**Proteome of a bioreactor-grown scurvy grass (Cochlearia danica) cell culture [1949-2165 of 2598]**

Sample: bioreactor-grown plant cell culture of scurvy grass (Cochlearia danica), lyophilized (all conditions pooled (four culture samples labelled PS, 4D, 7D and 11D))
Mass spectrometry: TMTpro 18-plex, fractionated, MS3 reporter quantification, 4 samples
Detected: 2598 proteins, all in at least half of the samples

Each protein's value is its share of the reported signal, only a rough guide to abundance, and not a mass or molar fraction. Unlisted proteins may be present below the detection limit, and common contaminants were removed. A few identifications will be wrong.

Ferredoxin-dependent glutamate synthase 1, chloroplastic/mitochondrial (GLU1): 76 ppm; Serine/threonine-protein phosphatase PP1 isozyme 3 (TOPP3): 76 ppm; Calcium-dependent mitochondrial ATP-magnesium/phosphate carrier protein 3 (APC3): 76 ppm; AP-1 complex subunit mu-2 (AP1M2): 76 ppm; Indole-3-acetic acid-amido synthetase GH3.6 (GH3.6): 76 ppm; Protein GET4 (MDC12.19): 75 ppm; Delta-1-pyrroline-5-carboxylate synthase A (P5CSA): 75 ppm; Serine/arginine-rich-splicing factor SR34 (SR34): 75 ppm; Arginase 1, mitochondrial (ARGAH1): 75 ppm; Protein COP1 SUPPRESSOR 2 (CSU2): 75 ppm; Prohibitin-1, mitochondrial (PHB1): 75 ppm; ADP-ribosylation factor-like protein 2 (ARL2): 75 ppm; Glutathione S-transferase L1 (GSTL1): 75 ppm; CDK5RAP1-like protein (At4g36390): 74 ppm; Nuclear poly(A) polymerase 1 (PAPS1): 74 ppm; ATP-citrate synthase beta chain protein 2 (ACLB-2): 74 ppm; Glucuronokinase 1 (GLCAK1): 74 ppm; Protein disulfide-isomerase 5-1 (PDIL5-1): 74 ppm; GDP-mannose 4,6 dehydratase 1 (GMD1): 74 ppm; Phytochrome C (PHYC): 74 ppm; NAC domain-containing protein 91 (NAC091): 74 ppm; Nuclear pore complex protein NUP93B (NUP93B): 74 ppm; Hydroxymethylglutaryl-CoA synthase (HMGS): 74 ppm; Putative transferase At4g12130, mitochondrial (At4g12130): 74 ppm; 3-hydroxyisobutyryl-CoA hydrolase 1 (CHY1): 74 ppm.
Aspartyl protease family protein 2 (APF2): 74 ppm; Acetyl-coenzyme A carboxylase carboxyl transferase subunit beta, chloroplastic (accD) from Brassica napus: 73 ppm; Bifunctional dethiobiotin synthetase/7,8-diamino-pelargonic acid aminotransferase, mitochondrial (BIO3-BIO1): 73 ppm; NADH-ubiquinone oxidoreductase chain 5 (ND5): 73 ppm; Probable pectin methylesterase CGR2 (CGR2): 73 ppm; Large ribosomal subunit protein uL5m (RPL5): 73 ppm; Cytochrome P450 83B1 (CYP83B1): 73 ppm; Electron transfer flavoprotein-ubiquinone oxidoreductase, mitochondrial (ETFQO): 73 ppm; DNA gyrase subunit B, mitochondrial (GYRBM): 73 ppm; Rac-like GTP-binding protein ARAC11 (ARAC11): 73 ppm; Thioredoxin M4, chloroplastic (At3g15360): 73 ppm; Serine/arginine-rich SC35-like splicing factor SCL30 (SCL30): 73 ppm; 3-isopropylmalate dehydratase small subunit 1 (SSU1): 73 ppm; 65-kDa microtubule-associated protein 2 (MAP65-2): 72 ppm; Ras-related protein RABF1 (RABF1): 72 ppm; Serine/threonine-protein phosphatase PP2A-1 catalytic subunit (PP2A1): 72 ppm; Vesicle-associated membrane protein 724 (VAMP724): 72 ppm; COP9 signalosome complex subunit 7 (CSN7) from Brassica oleracea: 72 ppm; Heat shock 70 kDa protein 5 (HSP70-5): 72 ppm; DEAD-box ATP-dependent RNA helicase 1 (RH1): 72 ppm; Large ribosomal subunit protein uL2mz, N-terminal part (RPL2-N): 72 ppm; Serine acetyltransferase 3, mitochondrial (SAT3): 71 ppm; Protein phosphatase 2C and cyclic nucleotide-binding/kinase domain-containing protein (At2g20050/At2g20040): 71 ppm; Caffeoyl-CoA O-methyltransferase 1 (CCOAOMT1): 71 ppm; Homeobox-leucine zipper protein PROTODERMAL FACTOR 2 (PDF2): 71 ppm.
Beta-glucosidase 16 (BGLU16): 71 ppm; Protein MHF1 homolog (MHF1): 71 ppm; Putative E3 ubiquitin-protein ligase XBAT35 (XBAT35): 71 ppm; Cyclin-dependent kinases regulatory subunit 1 (CKS1): 70 ppm; Serine carboxypeptidase-like 45 (SCPL45): 70 ppm; Calcium-transporting ATPase 4, endoplasmic reticulum-type (ECA4): 70 ppm; Aspartate--tRNA ligase, chloroplastic/mitochondrial (At4g33760): 70 ppm; Protein argonaute 6 (AGO6): 70 ppm; Ras-related protein RABA2c (RABA2C): 70 ppm; Nuclear pore complex protein NUP85 (NUP85): 70 ppm; Probable cadmium/zinc-transporting ATPase HMA1, chloroplastic (HMA1): 70 ppm; Ferredoxin-thioredoxin reductase catalytic chain, chloroplastic (FTRC): 70 ppm; DNA repair protein recA homolog 1, chloroplastic (RECA): 70 ppm; Plant UBX domain-containing protein 4 (PUX4): 70 ppm; Serine/arginine-rich splicing factor SR34A (SR34A): 70 ppm; Derlin-2.1 (DER2.1): 69 ppm; Cycloartenol-C-24-methyltransferase (SMT1): 69 ppm; 3-oxoacyl-[acyl-carrier-protein] reductase, chloroplastic (At1g24360): 69 ppm; tRNA (guanine(26)-N(2))-dimethyltransferase 2 (At3g02320): 69 ppm; SNF1-related protein kinase catalytic subunit alpha KIN11 (KIN11): 69 ppm; Long chain acyl-CoA synthetase 7, peroxisomal (LACS7): 69 ppm; Casein kinase 1-like protein 2 (CKL2): 68 ppm; Acyl-coenzyme A oxidase 2, peroxisomal (ACX2): 68 ppm; Cytochrome b5 (CYB5) from Brassica oleracea: 68 ppm; Phytochrome B (PHYB): 68 ppm.
Protein PELOTA 2 (PEL2): 68 ppm; Isocitrate dehydrogenase [NAD] regulatory subunit 2, mitochondrial (IDH2): 68 ppm; Nuclear poly(A) polymerase 4 (PAPS4): 68 ppm; SCY1-like protein 2 A (SCYL2A): 68 ppm; Small ribosomal subunit protein uS2y (RPSaB): 68 ppm; 5'-3' exoribonuclease 4 (XRN4): 68 ppm; NADP-dependent glyceraldehyde-3-phosphate dehydrogenase (ALDH11A3): 67 ppm; Small ribosomal subunit protein uS4m (RPS4): 67 ppm; Nitrate reductase [NADH] 2 (NIA2): 67 ppm; Peroxisome biogenesis protein 22 (PEX22): 67 ppm; NADPH-dependent aldehyde reductase-like protein, chloroplastic (At3g03980): 67 ppm; Rho GTPase-activating protein 7 (ROPGAP7): 67 ppm; Fatty-acid-binding protein 1 (FAP1): 67 ppm; Nuclear pore complex protein NUP133 (NUP133): 67 ppm; Anaphase-promoting complex subunit 7 (APC7): 67 ppm; NADPH-dependent oxidoreductase 2-alkenal reductase (AER): 66 ppm; Casein kinase 1-like protein 5 (CKL5): 66 ppm; Nuclear pore complex protein NUP160 (NUP160): 66 ppm; ATP-dependent zinc metalloprotease FTSH 12, chloroplastic (FTSH12): 66 ppm; Large ribosomal subunit protein eL13z (RPL13B): 66 ppm; OVARIAN TUMOR DOMAIN-containing deubiquitinating enzyme 2 (OTU2): 66 ppm; ATP-dependent Clp protease proteolytic subunit 4, chloroplastic (CLPP4): 66 ppm; Iron-sulfur cluster assembly protein 1 (ISU1): 65 ppm; Calcium-transporting ATPase 1 (ACA1): 65 ppm; Probable calcium-binding protein CML23 (CML23): 65 ppm.
Bifunctional nitrilase/nitrile hydratase NIT4 (NIT4): 65 ppm; Large ribosomal subunit protein eL14z (RPL14A): 65 ppm; Serine/threonine protein phosphatase 2A regulatory subunit B''beta (B''BETA): 65 ppm; Protein OBERON 1 (OBE1): 65 ppm; 29 kDa ribonucleoprotein, chloroplastic (CP29A): 65 ppm; Protein SWEETIE (SWEETIE): 65 ppm; ABC transporter B family member 21 (ABCB21): 65 ppm; Neutral ceramidase 2 (NCER2): 64 ppm; ATP-dependent helicase BRM (BRM): 64 ppm; E3 ubiquitin-protein ligase UPL6 (UPL6): 64 ppm; Thiol protease aleurain (ALEU): 64 ppm; Magnesium transporter MRS2-11, chloroplastic (MRS2-11): 64 ppm; Protein SUPPRESSOR OF NPR1-1 CONSTITUTIVE 4 (LRK10L-2.6): 64 ppm; Protein trichome birefringence-like 16 (TBL16): 64 ppm; 3-hydroxyisobutyryl-CoA hydrolase-like protein 5 (At1g06550): 64 ppm; Isopentenyl phosphate kinase (IPK): 64 ppm; Subtilisin-like protease SBT1.3 (SBT1.3): 64 ppm; Galactokinase (GAL1): 64 ppm; ATP-dependent DNA helicase 2 subunit KU70 (KU70): 64 ppm; Alkaline/neutral invertase E, chloroplastic (INVE): 64 ppm; Isovaleryl-CoA dehydrogenase, mitochondrial (IVD): 64 ppm; Chromatin remodeling protein EBS (EBS): 63 ppm; 3-deoxy-manno-octulosonate cytidylyltransferase, mitochondrial (KDSB): 63 ppm; 1,4-dihydroxy-2-naphthoyl-CoA thioesterase 2 (DHNAT2): 63 ppm; mRNA-decapping enzyme-like protein (At1g08370): 63 ppm.
6-phosphofructo-2-kinase/fructose-2,6-bisphosphatase (FKFBP): 63 ppm; Vacuolar protein sorting-associated protein 41 homolog (VPS41): 62 ppm; Large ribosomal subunit protein uL15c (RPL15): 62 ppm; Sister chromatid cohesion protein PDS5 homolog A (PDS5A): 62 ppm; Peptidyl-prolyl cis-trans isomerase FKBP42 (FKBP42): 62 ppm; Small ribosomal subunit protein uS9x (RPS16C): 62 ppm; Phosphoglycolate phosphatase 1B, chloroplastic (PGLP1B): 61 ppm; DNA polymerase II subunit B4 (NF-YB11): 61 ppm; Patellin-2 (PATL2): 61 ppm; Glycine-rich RNA-binding protein RZ1C (RZ1C): 61 ppm; Probable alpha,alpha-trehalose-phosphate synthase [UDP-forming] 11 (TPS11): 61 ppm; Calcineurin B-like protein 1 (CBL1): 61 ppm; Mitochondrial import inner membrane translocase subunit TIM14-2 (TIM14-2): 61 ppm; ATPase 10, plasma membrane-type (AHA10): 61 ppm; Endoglucanase 2 (At1g19940): 61 ppm; Carotenoid 9,10(9',10')-cleavage dioxygenase 1 (CCD1): 60 ppm; Villin-5 (VLN5): 60 ppm; Alanine aminotransferase 2, mitochondrial (ALAAT2): 60 ppm; Serine/threonine-protein kinase PBL34 (PBL34): 60 ppm; E3 ubiquitin-protein ligase RGLG1 (RGLG1): 60 ppm; ALBINO3-like protein 1, chloroplastic (ALB4): 60 ppm; Homeobox protein knotted-1-like 3 (KNAT3): 60 ppm; V-type proton ATPase subunit a3 (VHA-a3): 59 ppm; Acyl-CoA hydrolase 2 (ACH2): 59 ppm; ATP synthase gamma chain 1, chloroplastic (ATPC1): 59 ppm.
Calcium-dependent protein kinase 10 (CPK10): 59 ppm; Probable sucrose-phosphate synthase 2 (SPS2): 59 ppm; Protein SCO1 homolog 1, mitochondrial (HCC1): 59 ppm; Geranylgeranyl pyrophosphate synthase, chloroplastic/chromoplastic (GGPS1) from Sinapis alba: 59 ppm; CBS domain-containing protein CBSX1, chloroplastic (CBSX1): 59 ppm; Cleavage and polyadenylation specificity factor subunit 2 (CPSF100): 59 ppm; Plant intracellular Ras-group-related LRR protein 3 (PIRL3): 58 ppm; FHA domain-containing protein FHA2 (FHA2): 58 ppm; Nuclear pore complex protein NUP1 (NUP1): 58 ppm; Probable serine/threonine-protein kinase At1g54610 (At1g54610): 58 ppm; External alternative NAD(P)H-ubiquinone oxidoreductase B4, mitochondrial (NDB4): 58 ppm; TOM1-like protein 9 (TOL9): 58 ppm; Cullin-3B (CUL3B): 58 ppm; Threonine--tRNA ligase, chloroplastic/mitochondrial 2 (EMB2761): 58 ppm; Vesicle transport v-SNARE 11 (VTI11): 58 ppm; 3-ketoacyl-CoA thiolase 5, peroxisomal (KAT5): 58 ppm; ATP-dependent Clp protease proteolytic subunit-related protein 3, chloroplastic (CLPR3): 58 ppm; Probable mannose-1-phosphate guanylyltransferase 2 (At3g55590): 57 ppm; PHD finger protein ALFIN-LIKE 4 (AL4): 57 ppm; Protein EMSY-LIKE 3 (EML3): 57 ppm; Glucose-6-phosphate 1-dehydrogenase 3, chloroplastic (G6PD3): 57 ppm; Mitogen-activated protein kinase 20 (MPK20): 57 ppm; 1-acyl-sn-glycerol-3-phosphate acyltransferase 2 (LPAT2): 57 ppm; Tubulin beta-8 chain (TUBB8): 57 ppm; Serine/threonine-protein phosphatase PP2A-5 catalytic subunit (PP2A5): 57 ppm.
26S proteasome non-ATPase regulatory subunit 7 homolog B (RPN8B): 57 ppm; Serine/threonine-protein kinase BSK8 (BSK8): 56 ppm; 6-phosphogluconate dehydrogenase, decarboxylating 1, chloroplastic (PGD1): 56 ppm; Trafficking protein particle complex II-specific subunit 120 homolog (TRS120): 56 ppm; DnaJ protein ERDJ2B (ERDJ2B): 56 ppm; Uracil phosphoribosyltransferase, chloroplastic (UPP): 56 ppm; DUF21 domain-containing protein At4g33700 (CBSDUF6): 55 ppm; Serine carboxypeptidase 24 (SCPL24): 55 ppm; Protein GID8 homolog (GID8): 55 ppm; Beclin-1-like protein (ATG6): 55 ppm; Transcription initiation factor TFIID subunit 10 (TAF10): 55 ppm; Hypersensitive-induced response protein 3 (HIR3): 55 ppm; G patch domain-containing protein TGH (TGH): 55 ppm; Glutaredoxin-C4 (GRXC4): 55 ppm; WD repeat-containing protein PCN (PCN): 55 ppm; Probable transcription factor At5g28040 (At5g28040): 55 ppm; Microtubule-associated protein 70-1 (MAP70.1): 55 ppm; Microtubule-associated protein TORTIFOLIA1 (TOR1): 55 ppm; EP1-like glycoprotein 1 (At1g78820): 54 ppm; Probable pectin methyltransferase QUA3 (QUA3): 54 ppm; Single-stranded DNA-binding protein WHY3, chloroplastic (WHY3): 54 ppm; Profilin (Q9FUB8) from Brassica napus: 54 ppm; Pre-mRNA-processing-splicing factor 8B (PRP8B): 54 ppm; Probable inactive receptor kinase At3g02880 (At3g02880): 54 ppm; Flotillin-like protein 2 (FLOT2): 54 ppm.
Bifunctional phosphatase IMPL2, chloroplastic (HISN7): 54 ppm; Mitogen-activated protein kinase kinase 3 (MKK3): 54 ppm; Large ribosomal subunit protein uL13w (RPL13AD): 53 ppm; AAA-ATPase At1g43910 (At1g43910): 53 ppm; Peptidyl-prolyl cis-trans isomerase CYP95 (CYP95): 53 ppm; DEAD-box ATP-dependent RNA helicase 57 (RH57): 52 ppm; Protein TRIGALACTOSYLDIACYLGLYCEROL 2, chloroplastic (TGD2): 52 ppm; Probable protein arginine N-methyltransferase 1.2 (PRMT12): 52 ppm; Beta-D-xylosidase 1 (BXL1): 52 ppm; 3-ketoacyl-CoA synthase 9 (KCS9): 52 ppm; ABC transporter A family member 2 (ABCA2): 52 ppm; Inosine triphosphate pyrophosphatase (At4g13720): 52 ppm; Casein kinase 1-like protein 1 (CKL1): 52 ppm; Endoglucanase 9 (CEL3): 52 ppm; Pyrophosphate-energized membrane proton pump 3 (AVPL2): 52 ppm; Beta-galactosidase 3 (BGAL3): 52 ppm; Putative 4-hydroxy-4-methyl-2-oxoglutarate aldolase 3 (At5g56260): 52 ppm.